COL11A2, Collagen alpha-2(XI) chain in Homo sapiens

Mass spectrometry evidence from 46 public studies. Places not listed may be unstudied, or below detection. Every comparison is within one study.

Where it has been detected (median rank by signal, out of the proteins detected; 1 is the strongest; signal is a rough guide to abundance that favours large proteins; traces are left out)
• NP/inner annulus fibrosus	#17 of 990 (1 study)
• inner annulus fibrosus	#22 of 970 (1 study)
• outer annulus fibrosus	#30 of 1500 (1 study)
• nucleus pulposus	#23 of 450 (2 studies, 14 to 32)
• dentin	#13 of 120 (1 study)
• tooth dentine	#14 of 120 (1 study)
• articular cartilage	#47 of 630 (3 studies, 33 to 200)
• semen	#55 of 720 (1 study)
• intervertebral disc	#82 of 750 (2 studies, 49 to 120)
• cartilage	#100 of 620 (1 study)
• annulus fibrosus	#42 of 100 (1 study)
• articular cartilage deep zone	#55 of 99 (1 study)
• lens capsule	#190 of 680 (2 studies, 160 to 220)
• midbrain organoids	#850 of 6300 (1 study)
• blood serum	#290 of 450 (1 study)
• oral squamous cell carcinoma	#1000 of 4600 (1 study)
• articular chondrocytes	#1300 of 7200 (1 study)
• cartilage chondrocytes	#850 of 3100 (1 study)
• meninges	#920 of 3100 (1 study)
• blood plasma	#450 of 730 (2 studies, 320 to 570)
• urine	#940 of 2100 (4 studies, 640 to 1600)
• breast	#780 of 1200 (1 study)
• Ewing sarcoma cells	#2900 of 7300 (1 study)
• skull	#2300 of 4200 (2 studies, 2100 to 2500)
• fibroblastic foci	#1900 of 2700 (1 study)
• cerebral organoids	#3000 of 5300 (2 studies, 1800 to 4100)
• skull bone marrow	#2800 of 4300 (1 study)
• choroid plexus organoids	#3400 of 6300 (1 study)
• pancreatic tumor	#4000 of 7600 (1 study)
• valve interstitial cells	#4000 of 7600 (1 study)
• osteosarcoma cells	#3900 of 7100 (1 study)

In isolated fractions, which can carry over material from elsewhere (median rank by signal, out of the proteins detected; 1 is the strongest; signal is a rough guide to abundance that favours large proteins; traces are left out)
• articular cartilage explants, culture medium	#65 of 460 (1 study)
• osteochondral explant culture medium, culture medium	#120 of 450 (1 study)
• glioblastoma cells, culture medium	#390 of 2300 (1 study)
• iPSC-derived cardiomyocytes, culture medium	#450 of 1500 (1 study)
• ASC52telo cells, extracellular vesicles	#880 of 3700 (1 study)

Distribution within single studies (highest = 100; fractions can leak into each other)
• skull 100, vertebra 31

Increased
• human ASC/TERT1 adipose-derived mesenchymal stem cells carrying an empty vector | osteogenic induction for 14 days vs growth medium (day 0), mock control cells | quantified only in mock day 14 (n=3)
• human iPSC-derived cardiomyocytes | day 60 vs day 5 of maturation, cTnC D65A mutant | 7.1-fold (n=3)
• conditioned medium of placenta-derived mesenchymal stromal cells from human donors | IL-1β priming vs unprimed | 1.7-fold (n=3)

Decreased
• serum from infants in a mother-infant cohort | 12 months of age vs 3 months of age | 1.7-fold (n=22)
• extracellular vesicles released by primary human brain microvascular endothelial cells grown in culture | 50 µM morphine (24 h) vs untreated | 1.8-fold (n=3)
• human induced pluripotent stem cells 201B7 vs human dermal fibroblasts HDF1388 in culture | iPSC 201B7 vs parental dermal fibroblasts | quantified only in Fibroblasts (n=3)

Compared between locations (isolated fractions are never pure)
• laser-microdissected formalin-fixed paraffin-embedded lung sections from people with idiopathic pulmonary fibrosis | blood vessels vs alveoli | 3-fold higher (n=3)
• Homo sapiens | skull vs pelvis | quantified only in Skull (n=15)
• Homo sapiens | skull vs vertebra | 3.3-fold higher (n=15)